Targeted polar metabolites in untreated human BT-474 breast cancer cells (positive ion mode)

BT-474 human breast carcinoma cells were cultured in RPMI-1640 with dialysed serum and DMSO vehicle for 24 h. They were then washed and extracted with cold 80% methanol. The extract was measured with a targeted panel covering amino acids, vitamins, NAD cofactors and acyl-CoAs, so only the preselected metabolites appear.

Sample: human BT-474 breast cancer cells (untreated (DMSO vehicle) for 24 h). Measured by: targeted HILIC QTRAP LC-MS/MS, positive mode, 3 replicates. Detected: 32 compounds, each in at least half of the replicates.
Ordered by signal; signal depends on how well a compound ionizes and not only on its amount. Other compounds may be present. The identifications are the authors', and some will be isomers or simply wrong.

- CAR 2:0
- Alanine
- Methionine
- Isoleucine
- Glutamine
- Tyrosine
- NAD+
- Tryptophan
- Leucine
- Serine
- Proline
- Histidine
- Valine
- Asparagine
- Glycine
- Ornithine
- Pantothenic acid
- Threonine
- Pyridoxine
- Biotin
- Nicotinamide
- Lysine
- Acetyl-CoA
- NADH
- Cysteine
- Citrulline
- Folic acid
- Malonyl-CoA
- Myristoyl-CoA
- Cyanocobalamin
- Adenosylcobalamin
- Methylcobalamin

Acetylcarnitine tops the panel, followed by free amino acids such as alanine, methionine, isoleucine, glutamine and tyrosine. Malonyl-CoA, myristoyl-CoA and the cobalamins sit at the bottom, as expected for low-abundance cofactors. Signal intensities in targeted assays differ between compounds in ionisation efficiency, so rankings across metabolites are only approximate.